Title: NCU00122, aspartyl aminopeptidase, Neurospora crassa

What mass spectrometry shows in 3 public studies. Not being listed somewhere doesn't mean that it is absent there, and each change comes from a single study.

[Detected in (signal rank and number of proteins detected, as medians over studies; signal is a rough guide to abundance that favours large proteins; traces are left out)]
  mycelium [#290 of 3600 (1 study)]
  conidia [#580 of 3600 (1 study)]
  cultured cells [#700 of 3200 (2 studies, 690 to 720)]